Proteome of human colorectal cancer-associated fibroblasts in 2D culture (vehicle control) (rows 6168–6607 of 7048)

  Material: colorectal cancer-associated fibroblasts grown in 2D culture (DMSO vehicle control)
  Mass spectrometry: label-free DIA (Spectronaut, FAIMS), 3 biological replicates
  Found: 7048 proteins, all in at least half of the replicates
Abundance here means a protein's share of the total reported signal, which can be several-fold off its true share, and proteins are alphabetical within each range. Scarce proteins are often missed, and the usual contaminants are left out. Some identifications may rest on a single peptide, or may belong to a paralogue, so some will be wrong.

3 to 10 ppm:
  ABCA2
  ABCA7
  ABRAXAS1
  ADAM17
  ADISSP
  AGAP1
  AGTPBP1
  AKAP7
  AKTIP
  ALKBH3
  ALKBH8
  ANKRD11
  ANKRD40
  ANKRD50
  AP5B1
  AR
  ARID4B
  ARL14EP
  ASB6
  ATF6
  ATG101
  ATR
  ATXN1
  AUH
  AURKA
  BBS1
  BCAR3
  BLZF1
  BMP1
  BMPR1A
  BRAP
  BRPF1
  BTBD9
  C1D
  C1orf50
  C2orf69
  C6orf120
  CCDC15
  CCDC61
  CCDC82
  CCNT2
  CCPG1
  CCSER2
  CD99
  CDC20
  CEP112
  CEP192
  CEP350
  CFLAR
  CGAS
  CHN1
  CHRM2
  CNPY3
  CNST
  CNTROB
  COL16A1
  COMMD6
  CPZ
  CRTC3
  CSNK1E
  CTTNBP2
  CUEDC2
  DCAF16
  DCLK2
  DGKH
  DHX34
  DICER1
  DIXDC1
  DNAJB14
  DNMT3A
  DOCK4
  DOP1B
  DPAGT1
  DTD1
  DTNB
  DUSP11
  DUSP14
  ECD
  ELF2
  EMSY
  ENGASE
  EPHA5
  EPHX2
  ERAL1
  ERF
  EXD2
  EYA3
  FAIM
  FAM168A
  FAM8A1
  FASTKD1
  FBXL12
  FBXO11
  FBXO45
  FGD6
  FHIP2B
  FIGNL1
  FMNL2
  FUCA1
  GLCE
  GLI2
  GNB5
  GPALPP1
  GPC4
  GRAMD4
  GSTA4
  GTF2H2/GTF2H2C
  GTPBP2
  H2AC4/H2AC25/H2AC6
  HAUS5
  HDAC8
  HECW2
  HEXD
  HEXIM2
  HIC1
  HIGD1A
  HLA-E
  HMG20B
  HSPB2
  IFT81
  INCENP
  INO80
  ITPKB
  JPT1
  KAT8
  KDM3A
  KDM5B
  KDM6A
  KHDC4
  KIAA0513
  KICS2
  KIT
  KLHDC4
  KLHL26
  KMT2D
  LIPE
  LMBR1
  LPGAT1
  LRRC1
  LRRC8C
  LSM12
  MAGI2
  MAP3K4
  MAPK12
  MARF1
  MARK4
  MDC1
  MED25
  MEF2A
  MEGF9
  MFSD6
  MGAT4B
  MINDY2
  MKNK1
  MPP2
  MRS2
  MRTFB
  MTERF3
  MTMR3
  MYO19
  NAALADL2
  NBEA
  NBR1
  NCOA4
  NDFIP1
  NEK4
  NHEJ1
  NIPSNAP3B
  NKIRAS1
  NUF2
  NVL
  OPLAH
  OSBPL11
  OSCP1
  OXTR
  PCBP4
  PEX10
  PEX13
  PEX26
  PFDN4
  PGAP4
  PHACTR2
  PHF21A
  PHF8
  PHKA1
  PIGQ
  PKP4
  PLEKHA3
  PMS1
  PMS2
  PNMA1
  POLI
  POMT2
  PPP2CB
  PPP4R2
  PPP4R4
  PRPH
  PRUNE1
  PTPRE
  RAB33B
  RALGAPA1
  RALGAPA2
  RBM43
  RC3H2
  RELB
  REPIN1
  REV3L
  RGL2
  RGS3
  RIN3
  RIOK3
  RMND5B
  RNF121
  RREB1
  RSPRY1
  RUBCN
  RUFY3
  RWDD2B
  SCAF11
  SCARF2
  SCML2
  SDCBP
  SESN1
  SESN2
  SETD2
  SH2B1
  SIPA1L1
  SIRT1
  SLC15A4
  SLC30A1
  SLC35E2B
  SLC35F5
  SLC37A4
  SMAD5
  SMG7
  SMPD2
  SNIP1
  SNX8
  SPAG1
  SPAG5
  SPATA13
  SPINDOC
  STARD4
  STK38L
  STOML1
  SUGCT
  SUPT20H
  TAB2
  TAF6L
  TANC2
  TBC1D4
  TBP
  TGFB1
  TGIF1
  THAP12
  TMED8
  TMEM208
  TMEM237
  TMEM260
  TMEM41A
  TOPBP1
  TRANK1
  TRHDE
  TRMU
  TRPC4AP
  TRPM7
  TSEN34
  TTC5
  TTC9
  TYK2
  TYW3
  UBE2J2
  ULK1
  UPRT
  USP36
  VEZF1
  VEZT
  VPS54
  VPS9D1
  WASF3
  WDFY2
  WDR83
  WHAMM
  WIPI1
  WRAP73
  WWP2
  YIPF2
  ZC3H11B
  ZDHHC6
  ZFAND2B
  ZNF24
  ZNF446
  ZNF503
  ZNF511
  ZNF574
  ZNF609
  ZNG1F/ZNG1C/ZNG1E/…
  ZWILCH

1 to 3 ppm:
  ABCC5
  AMOTL2
  APPBP2
  ARHGAP28
  BLOC1S5
  BLTP3A
  C1GALT1
  CCDC117
  CCDC149
  CCDC43
  CD33
  CDCA2
  CEP76
  CHD9
  CHEK1
  CHPF
  CKB
  CLU
  DESI2
  DFFB
  DLG3
  DOP1A
  DSP
  DUS1L
  E2F3
  EIF5A2
  EPC1
  FAAH
  FAM131B
  FBLN5
  FBXL3
  FBXO3
  FBXW5
  FERMT1
  FGF1
  GCAT
  GORAB
  GPR137B
  GSE1
  GUCY1B1
  HECTD4
  HOOK2
  ICE2
  IDNK
  IFT70A
  IFT80
  ILRUN
  IREB2
  ITPKA
  JPH2
  KANSL3
  KBTBD4
  KCNAB2
  KDM4B
  KIFC1
  KLHL25
  KMT2B
  KMT2C
  KNSTRN
  KRT8
  LIMK2
  LIN54
  MADD
  MAST2
  MAX
  MEIS1/MEIS2
  METTL2B/METTL2A
  MIGA1
  MMP2
  MRAS
  MT-ND4
  MTNAP1
  NAV2
  NFRKB
  NHLRC3
  NR1H2/NR1H3
  NSMCE4A
  NXT2/NXT1
  OPHN1
  ORC1
  OSBPL7
  OSGEPL1
  P4HTM
  PABIR1
  PANK1
  PAXIP1
  PBX2
  PLEKHG2
  PMF1
  POT1
  PPFIBP2
  PPP2R2B
  PRSS12
  PTP4A1
  PTPMT1
  PTPRM
  PXDC1
  R3HDM2
  RNF146
  RNF19A
  RPAP2
  RTTN
  S1PR3
  SFR1
  SGK3
  SGSM3
  SH3BP5L
  SLC2A13
  SLC4A2
  SLU7
  SMUG1
  SPHK2
  TAB3
  TADA3
  TCAIM
  TDRD12
  TEC
  TEX30
  TIMP3
  TLE4
  TM7SF3
  TMCO4
  TMSB4X
  TNIP1
  TPRN
  TRAM2
  TRIM68
  TRIT1
  TSEN2
  TSTD2
  TTC8
  UNC13B
  USP38
  VGLL4
  WDR24
  WDR89
  YEATS2
  YJU2B
  ZBTB21
  ZFYVE9
  ZNF462
  ZNF592